Myelin expression factor 2 (MYEF2) in Sus scrofa [A0A287BM58]

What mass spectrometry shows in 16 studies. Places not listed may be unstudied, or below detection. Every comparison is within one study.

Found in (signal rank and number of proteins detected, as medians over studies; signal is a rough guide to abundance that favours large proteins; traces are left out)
- granulosa cells: #830 of 3700 (2 studies, 550 to 1100)
- cerebral cortex: #1100 of 4600 (1 study)
- pancreatic ductal organoids: #1700 of 8300 (1 study)
- pancreas: #2000 of 6500 (2 studies, 1500 to 2400)
- pituitary gland: #2100 of 6400 (1 study)
- caudate nucleus: #2100 of 5100 (1 study)
- longissimus dorsi muscle: #2100 of 5100 (1 study)
- IPEC-J2 cells: #1400 of 2000 (1 study)
- lung: #2100 of 4200 (2 studies, 1600 to 2500)
- kidney: #1900 of 3300 (1 study)
- anterior pituitary cells: #2700 of 6400 (1 study)
- lung: #2700 of 4600 (1 study)
- left atrium: #3000 of 5200 (1 study)
- right atrium: #3300 of 5200 (1 study)
- endometrium: #3400 of 5100 (1 study)

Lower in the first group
- 6 months vs 0 months old, large-body Lijiang pigs [longissimus dorsi muscle of large-body Lijiang pigs]: quantified only in large 0 mo (n=3)
- 6 months vs 0 months old, small-body Lijiang pigs [longissimus dorsi muscle of small-body Lijiang pigs]: quantified only in small 0 mo (n=3)